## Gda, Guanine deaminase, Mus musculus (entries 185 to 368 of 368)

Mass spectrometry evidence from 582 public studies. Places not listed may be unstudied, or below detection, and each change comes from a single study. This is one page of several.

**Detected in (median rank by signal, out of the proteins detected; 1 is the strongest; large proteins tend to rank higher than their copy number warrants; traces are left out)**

- lymph node fibroblastic reticular cells | rank 1700 of 2800 (1 study)
- tibialis anterior muscle | rank 1700 of 2800 (1 study)
- ovary | rank 2700 of 6900 (2 studies, 2200 to 3300)
- gastrocnemius muscle | rank 1900 of 3400 (5 studies, 1100 to 2300)
- immortalized bone marrow-derived macrophages | rank 2400 of 5100 (1 study)
- glomerular endothelial cells | rank 2200 of 4000 (1 study)
- microglia | rank 3000 of 6700 (6 studies, 2700 to 3700)
- brain endothelial cells | rank 2600 of 5200 (2 studies, 2000 to 3200)
- muscle-tendon junction | rank 2200 of 3400 (1 study)
- testis | rank 3400 of 8400 (3 studies, 2500 to 6300)
- glomerulus | rank 2500 of 4300 (2 studies, 1300 to 3700)
- cerebellum | rank 3100 of 6300 (2 studies, 1800 to 4300)
- reprogrammed hepatocytes | rank 2500 of 3800 (1 study)
- Hoxb8 progenitor cells | rank 2800 of 4800 (1 study)
- hematopoietic progenitor cells | rank 3300 of 6600 (1 study)
- embryonic fibroblasts | rank 3000 of 5300 (4 studies, 480 to 4600)
- Ba/F3 cells | rank 3100 of 5300 (2 studies, 2500 to 3600)
- IMG microglial cells | rank 3900 of 7700 (2 studies, 3000 to 4900)
- kidney tubules | rank 3600 of 6100 (2 studies, 3400 to 3800)
- pancreatic islets | rank 3500 of 5500 (1 study)
- retina | rank 4400 of 7700 (1 study)
- fibroblasts | rank 5400 of 7900 (1 study)

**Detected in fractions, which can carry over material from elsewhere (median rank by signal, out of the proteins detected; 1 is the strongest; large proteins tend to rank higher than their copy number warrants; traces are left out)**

- cerebral cortex, cytosol | rank 120 of 8200 (1 study)
- bone marrow neutrophils, neutrophil extracellular traps | rank 96 of 4600 (1 study)
- hippocampus, cytosol | rank 140 of 7800 (1 study)
- cortical neuron neurites, neurites | rank 120 of 4500 (1 study)
- bone marrow neutrophils, neutrophil extracellular traps (Mus musculus with SFTS virus) | rank 130 of 4200 (1 study)
- gonadal white adipocytes, culture medium | rank 190 of 6900 (1 study)
- bone marrow, cytoplasm | rank 210 of 7300 (1 study)
- bone marrow c-Kit+ cells, culture medium | rank 96 of 1000 (1 study)
- cortical neuron soma, soma | rank 250 of 5800 (1 study)
- hippocampus, soluble fraction | rank 130 of 1500 (1 study)
- striatum, synaptosomes | rank 320 of 7800 (1 study)
- brain, synaptoneurosomes | rank 240 of 4300 (1 study)
- striatum synaptosomes, synaptosomes | rank 190 of 2500 (1 study)
- cerebral cortex, synaptoneurosomes | rank 290 of 5500 (2 studies, 290 to 300)
- cerebral cortex, synaptosomes | rank 320 of 6400 (2 studies, 270 to 380)
- striatum, extracellular vesicles | rank 130 of 790 (1 study)
- brain, extracellular vesicles | rank 210 of 2100 (3 studies, 190 to 830)
- hippocampus, FACS-sorted mossy fiber synaptosomes | rank 240 of 2400 (1 study)
- synaptosomes | rank 260 of 2300 (2 studies, 240 to 280)
- hippocampus, P2 membrane fraction | rank 300 of 2900 (1 study)
- hippocampus, synaptosomes | rank 350 of 3900 (6 studies, 200 to 450)
- cortical cultures, culture medium (Mus musculus with Human alphaherpesvirus 1) | rank 310 of 2600 (1 study)
- brain, synaptic vesicles | rank 360 of 3100 (1 study)
- striatum, crude synaptosomes | rank 190 of 830 (1 study)
- brain, mitochondria | rank 360 of 2700 (2 studies, 340 to 370)
- 3T3-J2 fibroblasts, culture medium | rank 230 of 1100 (1 study)
- small intestine, extracellular vesicles | rank 240 of 900 (1 study)
- cortical cultures, culture medium | rank 400 of 2500 (1 study)
- cortical neurons, membranes | rank 360 of 1900 (1 study)
- striatum, synaptic mitochondria | rank 290 of 1000 (1 study)
- prefrontal cortex, synaptic membranes | rank 520 of 3100 (1 study)
- primary hepatocytes, culture medium | rank 510 of 2900 (1 study)
- brain, membranes | rank 590 of 3700 (4 studies, 300 to 960)
- cerebral cortex, synaptic fraction | rank 400 of 1700 (1 study)
- brain, synaptosomes | rank 430 of 1800 (1 study)
- striatum, synaptic membranes | rank 590 of 2700 (2 studies, 420 to 760)
- bone marrow, membranes | rank 1100 of 8500 (1 study)
- forebrain, integral membranes | rank 510 of 1900 (1 study)
- frontal cortex, synaptosomes | rank 670 of 3000 (1 study)
- liver, cytoplasm | rank 1000 of 6600 (1 study)
- hippocampus, synaptic membranes | rank 750 of 2900 (1 study)
- heart left ventricle, soluble fraction | rank 900 of 3800 (1 study)
- MH-S cells, extracellular vesicles | rank 1100 of 4300 (1 study)
- brain microvessels, microvascular fragments | rank 2100 of 9100 (1 study)

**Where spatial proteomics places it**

- cytoplasm | liver

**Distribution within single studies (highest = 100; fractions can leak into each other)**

- 8-cell embryo 100, 4-cell embryo 79, morula 75, 1-cell embryo 73, down to blastocyst 14
- right atrium 100, left atrium 89, right ventricle 47, left ventricle 41
- brain 100, liver 23, kidney 14
- lung 100, spleen 15
- 4-cell embryo 100, 8-cell embryo 92, late 2-cell embryo 89, morula 85, down to blastocyst 32
- microglia 100, cultured microglia 15
- cerebral cortex 100, hippocampus 76, cerebellum 8
- brain 100, liver 31, kidney 22
- brain 100, subcutaneous white adipose tissue 80, gonadal adipose tissue 65, bone marrow 48, down to stomach 7
- paw skin 100, sciatic nerve 100, dorsal spinal cord 45, dorsal root ganglion 31
- frontal cortex 100, striatum 86, hippocampus 86, olfactory bulb 83, down to cerebellum 5

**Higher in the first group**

- Lactobacillus reuteri lysate vs untreated, day 2 of differentiation, in 3T3-L1 adipocytes differentiated in culture: 3.1× (n=4)
- Lactobacillus reuteri lysate vs untreated, day 8 of differentiation, in 3T3-L1 adipocytes differentiated in culture: 4.7× (n=4)
- obese vs lean mice, SEC-isolated AdEVs, in adipocyte-derived extracellular vesicles from epididymal white adipose tissue of male C57BL/6J mice, isolated by size-exclusion chromatography: 2.2× (n=4)
- high-fat diet vs normal chow diet, in aorta arch of adult male Ldlr-/- mice: 3.1× (n=5)
- high-fat diet vs regular chow diet, 6 months, in aorta of Ldlr-deficient mice: 2.1× (n=4)
- quizartinib (24 h) vs untreated, in mouse Ba/F3 cells expressing FLT3-ITD with the insertion in the juxtamembrane domain: 2.2× (n=4)
- midostaurin (100 nM, 24 h) vs untreated, in subcellular fractions of mouse Ba/F3 cells expressing FLT3-ITD in the juxtamembrane domain: 2.4× (n=3)
- 5 uM corticosterone (24 h) vs medium control, in mouse brain endothelial bEnd.3 cells: 2.4× (n=5)
- FOXO inhibitor vs none, both with L-carnitine under mTOR inhibitor for 5 days, in single pre-implantation mouse embryos: 2× (n=5)
- Stab1 knockout vs Stab1 wild type, both on ApoE knockout background, in blood plasma of ApoE knockout mice: 2.2× (n=5)
- HFpEF model (high-fat diet plus angiotensin II, vehicle) vs sham control on chow, in blood plasma of aged female C57BL/6J mice: 2× (n=6)
- 5 days after Trypanosoma brucei brucei infection vs before infection, in control Black mice, in blood plasma of C57BL/6 (Black) mice: 2.3× (n=4)
- 5 days after Trypanosoma brucei brucei infection vs before infection, in haptoglobin-knockout mice, in blood plasma of haptoglobin-knockout mice: 2.8× (n=4)
- M1 polarisation vs M0, wild-type macrophages, in conditioned medium (secretome) of cultured wild-type mouse bone marrow-derived macrophages: 1.6× (n=4)
- LPS plus dexamethasone vs LPS alone (24 h), in bone marrow-derived macrophages differentiated in vitro with M-CSF from C57BL/6J mice: 2.2× (n=4)
- 4 weeks vs 1 week of age, in brain of C57BL/6J mice: 2.4× (n=9)
- LPS (48 h) vs unchallenged, wild type mice, in bronchoalveolar lavage fluid of mice: 2.2×
- LPS (48 h) vs unchallenged, mannose receptor knockout mice, in bronchoalveolar lavage fluid of mice: 2.8×
- germ-free vs conventional microbiota, in cecum of adult female C57BL/6J mice: 1.8× (n=7)
- DSS-induced colitis vs healthy control, in colon of adult C57BL/6 mice: 2.1× (n=2)
- DSS colitis vs untreated, in FFPE colon tissue of mice: 2.4× (n=3)
- treated vs untreated, in distal colon of mice: 2.4× (n=8)
- 8 weeks high-fat diet vs 8 weeks regular chow, in epididymal visceral white adipose tissue of mice: 1.7× (n=5)
- Elp3 knockout vs control, both DMSO, in mouse EPP2 pancreatic cancer cells with doxycycline-induced Cas9: 5.2× (n=5)
- Ctu1 knockout vs control, both with 50 nM rapamycin, in mouse EPP2 pancreatic cancer cells with doxycycline-induced Cas9: 3.9× (n=5)
- Elp3 knockout vs control, both with 50 nM rapamycin, in mouse EPP2 pancreatic cancer cells with doxycycline-induced Cas9: 6.7× (n=5)
- 50 nM rapamycin (40 h) vs DMSO in Ctu1 knockout cells, in mouse EPP2 pancreatic cancer cells with doxycycline-induced Cas9: 2.6× (n=5)
- 50 nM rapamycin (40 h) vs DMSO in Elp3 knockout cells, in mouse EPP2 pancreatic cancer cells with doxycycline-induced Cas9: 2.5× (n=5)
- COX10 knockout vs wild type, in gastrocnemius muscle of adult male mice: 2.2× (n=3)
- day 4 neutrophils vs day 0 progenitors, control cells, in neutrophils differentiated from mouse Hoxb8 cells for 4 days vs mouse Hoxb8 cell-derived progenitors, before differentiation: 20× (n=3)
- wild-type Citrobacter rodentium infection vs uninfected, in intestinal epithelial cells isolated from the colon of mice: 1.4× (n=2)
- hymeglusin vs untreated control, in mouse small intestinal organoids grown in culture: 3× (n=3)
- differentiated enterocyte-like state (Wnt inhibition with IWP-2) vs crypt-like state (Wnt stimulation with CHIR99021), in mini-gut organoids grown from mouse Lgr5+ intestinal stem cells in Matrigel: 26× (n=3)
- differentiated (Wnt inhibition, IWP-2) vs crypt-like (Wnt stimulation, CHIR99021), in mini-gut organoids grown in Matrigel from mouse Lgr5+ intestinal stem cells: 25× (n=3)
- unilateral ureteral obstruction vs sham operation, in kidney of adult mice: 5.9× (n=5)
- liver-specific Uox knockout vs control, in kidney of mice with hepatocyte-specific Uox deletion and control mice: 1.5× (n=6)
- 4 weeks vs 1 week of age, in liver of C57BL/6J mice: 9.2× (n=10)
- p62 T352A knock-in vs p62 wild type, both with hepatocyte Atg7 knockout, in cytoplasmic fraction of livers from 3-month-old C57BL/6 mice: 1.8×
- C26 tumour-bearing cachexia vs PBS control, both vehicle-treated, in liver of adult male CD2F1 mice: 1.6× (n=4)
- LPS vs saline control, in lung of adult male C57BL/6 mice: 1.5× (n=3)
- LPS plus insulin vs saline control, in lung of adult male C57BL/6 mice: 1.6× (n=3)
- bleomycin vs saline, in Vcan heterozygous mice, in lung tissue of mice: 7.2× (n=3)
- bleomycin (21 days) vs PBS, in wild type, in lung of adult C57BL/6J mice: 1.5× (n=3)
- IL-4 vs untreated, in cultured primary mouse mast cells: 3.7× (n=4)
- IgE and IL-4 vs untreated, in cultured primary mouse mast cells: 2.8× (n=4)
- IL-4 and IL-33 vs untreated, in cultured primary mouse mast cells: 3.8× (n=4)
- IgE, IL-4 and IL-33 vs untreated, in cultured primary mouse mast cells: 4.8× (n=4)
- Cln3Δex7/8 homozygous vs control, at 12 months of age, in acutely isolated (CD11b MACS) microglia from mice: 1.7× (n=4)
- monocytic MDSC vs TAM, in purified monocytic myeloid-derived suppressor cells differentiated ex vivo from bone marrow of C57BL/6 mice vs ex vivo differentiated bone marrow-derived myeloid cells of C57BL/6 mice cultured in B16F0-MCSF conditioned medium: 3.2× (n=3)
- postnatal day 5 vs day 2, in oocytes isolated from mouse ovaries: 4.2× (n=6)
- treated vs untreated, in proximal colon of mice: 2.1× (n=8)
- Pkp2 conditional knockout vs control, in right ventricle of mice: 1.5× (n=5)
- 14-week-old vs 4-week-old females, in sciatic nerve of C57BL/6J mice: 1.6× (n=3)
- skin incision vs sham, in skin of mice: 1.8× (n=3)
- imiquimod with vehicle gel vs vehicle gel only, in back skin of adult mice: 1.6× (n=6)
- dietary restriction vs ad libitum feeding, in small intestinal crypts of young mice: 1.9× (n=4)
- 4 weeks vs 1 week of age, in spleen of C57BL/6J mice: 3.4× (n=10)
- Pax6+/- mutant vs Pax6+/+ control, basal tears, in tears of adult female mice: 2.1× (n=5)
- Pax6+/- mutant vs Pax6+/+ control, basal tears, in tears of adult male mice: 1.8× (n=5)
- human aromatase overexpression (AROM+) vs wild type, in testis of 11-month-old male mice: 21× (n=3)

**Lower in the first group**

- low-quality vs standard-quality feeder layer, medium at 6 h, in conditioned medium of lethally irradiated mouse 3T3-J2 fibroblast feeder cells: 1.7× (n=3)
- low-quality vs standard-quality feeder layer, medium at 16 h, in conditioned medium of lethally irradiated mouse 3T3-J2 fibroblast feeder cells: 3.6× (n=3)
- blastocyst vs full-grown oocyte, in blastocysts from C57BL/6J female x PWK/PhJ male mice, cultured in vitro from 8-cell embryos vs full-grown oocytes of C57BL/6J female mice: 8.6× (n=2)
- mTOR inhibitor (2 days) vs normal E4.5, in single pre-implantation mouse embryos: 1.5× (n=5)
- mTOR inhibitor (5 days) vs normal E4.5, in single pre-implantation mouse embryos: 3.3× (n=4)
- GATA-2 -77 enhancer mutant vs wild type, in FACS-sorted blood progenitor cells from mice: 4.6× (n=3)
- Spg11 knockout vs wild type, both after LPS priming and intracellular LPS, in 20,000×g organelle pellet of bone marrow-derived macrophages from mice: 1.5× (n=4)
- Acly shRNA knockdown vs control, in mouse C3H10T1/2 cells: 3.3× (n=3)
- C. rodentium-attached vs non-attached cells, CRM12 infection at 6 dpi, in EpCAM+ colonic epithelial cells sorted from distal colon of C57BL/6 mice: 1.4× (n=3)
- Kdm5b knockout pool vs wild type, both with interleukin-4 for 24 h, in immortalized adult-derived mouse microglial (IMG) cells: 1.6× (n=3)
- LPS (6 h) vs untreated, in immortalised bone marrow-derived macrophages (iBMDM) from mice, control sgRNA: 1.7× (n=4)
- 4 weeks vs 1 week of age, in kidney of C57BL/6J mice: 4.4× (n=10)
- hepatocyte Tsc1 knockout vs wild type, in livers of adult female mice after 24 h fasting: 1.4× (n=4)
- liver-specific Lonp1 knockout vs wild type, in liver of mice: 1.6× (n=3)
- hepatocyte-specific Atg7 knockout vs control, in cytoplasmic fraction of livers from 3-month-old C57BL/6 mice: 1.6×
- 32 °C vs 37 °C, both in 350 mOsm/l medium, in quiescent primary lung fibroblasts from mice, grown to confluence in culture: 1.9× (n=2)
- 4F mini-oocytes (day 21) vs in vivo fully grown oocytes, in oocyte-like cells (mini-oocytes) induced in culture from mouse embryonic stem cells vs fully grown oocytes collected from ovaries of mice: 1.7× (n=3)
- 8F mini-oocytes (day 21) vs in vivo fully grown oocytes, in oocyte-like cells (mini-oocytes) induced in culture from mouse embryonic stem cells vs fully grown oocytes collected from ovaries of mice: 1.9× (n=3)
- Ube2h conditional knockout (Vav1-Cre) vs wild type, in sorted blood reticulocytes of mice: 1.3× (n=3)
- R6/2 vs non-carrier, both with astrocyte-targeted ZFP, in striatum of mice: 2× (n=3)
- Mov10l1 conditional knockout vs littermate control, in testes of adult mice: 2.3× (n=5)

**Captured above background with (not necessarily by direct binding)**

- anti-gephyrin antibody 3B11 pull-down vs control IgG pull-down, in pull-downs with anti-gephyrin or control binders from cortex and hippocampus lysates of adult C57BL/6J mice vs pull-downs with control IgG from cortex and hippocampus lysates of adult C57BL/6J mice: quantified only in 3B11 antibody (n=3, technical repeats)
- PSD95-FLAG pull-down vs no-FLAG control, in anti-FLAG pull-downs from hippocampus of P150 mice: 53× (n=3)

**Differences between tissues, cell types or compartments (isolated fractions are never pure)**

- CD11b-high vs CD11b-low precursors, both from control mice, in Mus musculus bone marrow monocytes: 1.8× higher (n=4)
- brain capillary fraction vs whole brain lysate, in Mus musculus: 14× lower (n=4)
- isolated brain endothelial cells vs full brain tissue, in Mus musculus: 25× lower (n=4)
- cerebellum vs hippocampus, males, in Mus musculus synaptic membranes: 5.1× lower (n=4)
- cerebellum vs frontal cortex, in Mus musculus: 20× lower (n=8)
- GFP-positive interneurons vs GFP-negative cells, both from sham mice, in Mus musculus: 5× lower (n=6)
- cTECs vs mTECs, in Mus musculus: 2.8× lower (n=3)
- hippocampus vs cerebral cortex, in Mus musculus: 1.8× lower (n=16)
- villi vs crypts, both pair-fed, in Mus musculus: 3.4× higher (n=7)
- kidney vs brain, in Mus musculus: 7.4× lower (n=2)
- kidney vs brain, in Mus musculus: 4.7× lower (n=2)
- abscess vs cortex, 4 days post infection, in Mus musculus: 14× higher (n=3)
- left atrium vs left ventricle, in heart tissue of mice: 2.2× higher (n=3)
- Lgr5-high cells vs Lgr5-low cells, in Mus musculus: 8.4× lower (n=12)
- lobule layer 8 vs lobule layer 1, in hepatocytes sorted by CD73 and E-cadherin from mouse liver: 2.7× lower (n=5)
- liver vs brain, in Mus musculus: 4.3× lower (n=2)
- liver vs brain, in Mus musculus: 3.2× lower (n=2)
- lung vs kidney, in Mus musculus: quantified only in lung (n=3)
- sorted mast cells vs total peritoneal exudate cells, in Mus musculus: 3.5× lower (n=6)
- podocytes vs endothelial cells, in Mus musculus: 6.5× lower (n=5)
- right atrium vs right ventricle, in heart tissue of mice: 2.1× higher (n=3)
- tendon vs muscle-tendon junction, in soleus muscle of mice, dissected into parts: 3.2× higher (n=4)
- thymus vs spleen, in Mus musculus: quantified only in spleen (n=3)